## Lpar6 Lysophosphatidic acid receptor 6, Mus musculus [Q8BMC0]

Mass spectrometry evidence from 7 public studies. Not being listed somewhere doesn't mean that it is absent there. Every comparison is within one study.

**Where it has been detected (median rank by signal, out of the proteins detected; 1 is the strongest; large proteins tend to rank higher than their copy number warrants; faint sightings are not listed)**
liver endothelial cells [rank 2700 of 4100 (1 study)]
brown adipose tissue [rank 5000 of 7900 (1 study)]
posterior presomitic mesoderm [rank 4900 of 7400 (1 study)]
subcutaneous adipose tissue [rank 5500 of 8700 (1 study)]
visceral adipose tissue [rank 5600 of 8700 (1 study)]

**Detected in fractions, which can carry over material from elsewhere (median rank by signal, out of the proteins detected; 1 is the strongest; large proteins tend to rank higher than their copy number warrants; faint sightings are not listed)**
M1 myeloid leukemia cells, cell surface [rank 210 of 800 (1 study)]

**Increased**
cold (5 °C) vs thermoneutral (30 °C), 3 weeks — subcutaneous white adipose tissue of male C57BL/6J mice — 1.9x (n=5)

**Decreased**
C. rodentium-attached vs non-attached cells, CRM12 infection at 6 dpi — EpCAM+ colonic epithelial cells sorted from distal colon of C57BL/6 mice — 1.4x (n=3)

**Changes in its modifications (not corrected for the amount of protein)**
S308 phosphorylation (Q8BMC0): Fgfr2 lacking exon 18 overexpression vs GFP — mouse NMuMG mammary epithelial cells stably expressing the indicated construct — 1.6x higher (n=4)